**Saccharomyces cerevisiae RSC9 (Chromatin structure-remodeling complex subunit RSC9)**

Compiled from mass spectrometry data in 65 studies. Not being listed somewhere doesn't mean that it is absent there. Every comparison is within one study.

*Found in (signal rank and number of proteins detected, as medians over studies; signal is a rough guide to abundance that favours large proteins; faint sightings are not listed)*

  cultured cells [no. 1500 of 3500 (57 studies, middle half 1200 to 1800)]
  meiotic cells [no. 1500 of 2600 (1 study)]

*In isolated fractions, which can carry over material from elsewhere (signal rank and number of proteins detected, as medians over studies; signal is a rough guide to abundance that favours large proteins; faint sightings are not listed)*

  cultured cells, chromatin [no. 300 of 4300 (2 studies, 97 to 510)]
  cultured cells, crude membranes [no. 740 of 3500 (1 study)]
  cultured cells, 24,000 g pellet [no. 810 of 3400 (1 study)]
  cultured cells, 78,000 g pellet [no. 820 of 2800 (1 study)]
  cultured cells, 12,000 g pellet [no. 970 of 3600 (1 study)]
  cultured cells, insoluble fraction [no. 940 of 3300 (1 study)]
  cultured cells, 6,000 g pellet [no. 1100 of 4000 (1 study)]
  cultured cells, 1,000 g pellet [no. 1100 of 3900 (1 study)]
  cultured cells, 3,000 g pellet [no. 1100 of 3900 (1 study)]

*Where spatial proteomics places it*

  nucleus [yeast cells]

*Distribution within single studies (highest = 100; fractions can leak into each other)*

  fractions of cultured cells: 3,000 g pellet 100, 1,000 g pellet 95, 24,000 g pellet 85, 6,000 g pellet 84, down to cytosol 15

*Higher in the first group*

  Saccharomyces cerevisiae cells; Hsf1 depletion with Msn2/Msn4 deletion vs wild type, at 37 °C for 60 min: 1.7x (n=3)

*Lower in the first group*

  Saccharomyces cerevisiae P1 strain colonies grown 4 days on GMA medium; psr1 psr2 double deletion vs wild type: 1.5x (n=3)
  chromatin fraction of alpha-factor G1-arrested Saccharomyces cerevisiae cells; Zeocin vs untreated, in wild-type cells: 2.8x (n=3)
  Saccharomyces cerevisiae cells; 42 °C for 60 min vs 25 °C, Hsf1-depleted Msn2/4-deleted cells: 2.4x (n=3)
  Saccharomyces cerevisiae cells; ethanol vs glucose as carbon source, wild type: 1.7x (n=4)

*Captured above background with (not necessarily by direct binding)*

  affinity purifications of Sgo1-6His-3Flag from Saccharomyces cerevisiae cells arrested in benomyl vs affinity purifications from Saccharomyces cerevisiae cells arrested in benomyl; Sgo1-6His-3Flag pull-down vs untagged control: quantified only in wild-type Sgo1 (n=3)

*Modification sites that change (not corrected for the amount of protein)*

  S22 phosphorylation (Q03124): Saccharomyces cerevisiae wild-type cells grown in synthetic dextrose complete medium; nitrogen starvation vs exponential growth, wild type: 2.2x higher (n=6)
  S6 phosphorylation (Q03124): Saccharomyces cerevisiae wild-type cells grown in synthetic dextrose complete medium; nitrogen starvation vs exponential growth, wild type: 1.8x higher (n=6)
  T13 phosphorylation (Q03124): Saccharomyces cerevisiae wild-type cells grown in synthetic dextrose complete medium; nitrogen starvation vs exponential growth, wild type: 1.5x higher (n=6)
  T8 phosphorylation (Q03124): Saccharomyces cerevisiae wild-type cells grown in synthetic dextrose complete medium; nitrogen starvation vs exponential growth, wild type: 1.6x higher (n=6)